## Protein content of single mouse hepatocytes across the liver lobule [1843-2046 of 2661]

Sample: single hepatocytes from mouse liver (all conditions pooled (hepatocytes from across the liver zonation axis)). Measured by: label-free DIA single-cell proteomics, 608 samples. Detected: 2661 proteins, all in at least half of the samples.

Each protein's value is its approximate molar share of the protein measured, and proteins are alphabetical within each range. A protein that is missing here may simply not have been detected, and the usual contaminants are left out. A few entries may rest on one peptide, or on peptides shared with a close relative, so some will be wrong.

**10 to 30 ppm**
Abhd12
Ablim1
Acaca
Acbd3
Acin1
Acot4
Acot9
Acsl3
Adck1
Adrm1
Agt
Alg2
Anxa11
Ap2a1
Apeh
Arl6ip1
Atp11a
Atp5if1
Atpaf2
Bag3
Baiap2
Bak1
Banf1
Bbox1
Bco2
Bloc1s2
Bpnt2
Cbx3
Ccdc25
Cct8
Celf1
Cfb
Chchd1
Chmp1b1
Clmn
Cnn2
Col18a1
Coq8b
Crat
Crip2
Csnk2a1
Cstf2
Cyp2c38
Cyp2c54
Dctn2
Ddx46
Dguok
Dhx15
Dkc1
Dnaja2
Dnajb2
Dpp7
Drg1
Ebag9
Ece1
Eif2s3x
Eif3b
Eif3h
Eif3l
Emd
Emg1
Eppk1
Eprs1
Eps15
Ero1a
Esyt2
Fars2
Farsa
Fgl1
Flnb
Fubp1
G3bp2
Gatc
Gch1
Gnas
Golga2
Golim4
Gphn
Gsr
Gsta4
Gtpbp4
Gtpbp8
Guf1
Gyg1
Hbb-b1
Hdhd2
Hgsnat
Hnrnpll
Hsdl1
Hsph1
Htra2
Igf2bp1
Immp2l
Inhca
Iqgap2
Ist1
Kras
Krt19
Ldlr
Letmd1
Lgmn
Lipt2
Lsm12
Man1a1
Minar1
Mri1
Mrpl32
Mrpl54
Mrpl9
Mrrf
mt-Co3
Mthfd1l
Mtpap
Mtres1
Myo18a
Myo1d
Naa50
Ndufaf6
Nif3l1
Nifk
Nploc4
Nudc
Nup155
Nup93
Opa3
Oxnad1
Parl
Pdcd6ip
Pet100
Pex13
Pgd
Pigk
Pigs
Pla2g12b
Pld3
Ppox
Ppp1ca
Ppp1cb
Prorp
Prpf3
Prpf6
Psme3
Q9CWB7 (Glutaredoxin-like protein C5orf63 homolog)
Rai14
Rangap1
Rbbp7
Rbm10
Rbm17
Rbm25
Rbm47
Rbpms2
Rps17
Rps26
Rpusd3
Rsl1d1
Rtn3
Ruvbl2
Sars1
Sdf4
Sec16b
Sec24a
Septin7
Serpina10
Serpina1b
Serpinf2
Sf3a3
Slc16a7
Slc47a1
Slco1a4
Smarca5
Smpd2
Snrnp200
Sorbs2
Sorbs3
Sox2
Srsf5
Stau1
Stim1
Taldo1
Tars1
Tdo2
Tkt
Tmem141
Tmem167b
Tmem38b
Tmlhe
Tmpo
Tomm20
Tpp1
Trnt1
Ttc38
Twf1
Ube2i
Uchl5
Vars1
Vtn
Wdr1
Wdr81
Yars1
Yif1b
Ywhah
Zc3h15
Zc3h18
Znf207